## FANCF (Fanconi anemia group F protein), Homo sapiens [Q9NPI8]

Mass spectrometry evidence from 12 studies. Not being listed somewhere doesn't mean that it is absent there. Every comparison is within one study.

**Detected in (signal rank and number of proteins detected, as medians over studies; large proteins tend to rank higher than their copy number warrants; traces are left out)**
- hair shaft | rank 300 of 440 (1 study)
- HEK293 cells | rank 5800 of 11000 (1 study)
- induced pluripotent stem cells | rank 5500 of 8000 (1 study)
- iPSC-derived cardiomyocytes | rank 7700 of 11000 (1 study)

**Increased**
- large cell neuroendocrine carcinoma vs adenocarcinoma — early-stage non-small cell lung cancer tumours — 1.3× (n=10)

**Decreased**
- Torin plus ATR inhibitor vs Torin alone — cultured human cells (FamC set) — 1.4× (n=4)
- CB039 (24 h) vs DMSO — human HCT-116 colon cancer cells — 1.6× (n=4)
- hypoxia (1% O2, 1 week) vs normoxia (21% O2) — human HEK293 wild-type cells — quantified only in Normoxia (n=3)
- DMAG-17 (3 days) vs untreated — proliferative early-passage human IMR90 lung fibroblasts — quantified only in untreated (n=3)
- day 1 vs day 0 of neuronal differentiation — H9 human embryonic stem cells differentiating into induced neurons by NGN2 induction — 1.7× (n=2)
- day 2 vs day 0 of neuronal differentiation — H9 human embryonic stem cells differentiating into induced neurons by NGN2 induction — 1.3× (n=2)
- day 8 vs day 0 of neuronal differentiation — H9 human embryonic stem cells differentiating into induced neurons by NGN2 induction — 1.5× (n=2)
- day 10 vs day 0 of neuronal differentiation — H9 human embryonic stem cells differentiating into induced neurons by NGN2 induction — 1.8× (n=2)
- day 12 vs day 0 of neuronal differentiation — H9 human embryonic stem cells differentiating into induced neurons by NGN2 induction — 1.7× (n=2)
- day 7 of neuronal differentiation vs undifferentiated iPSCs — human KOLF2.1J iPSCs differentiated into neurons in culture — 4.3× (n=5)
- doxycycline-induced CDS2 knockout vs DMSO vehicle — human OMM2.5 uveal melanoma cells expressing Cas9 with a doxycycline-inducible CDS2 sgRNA — 1.5× (n=3)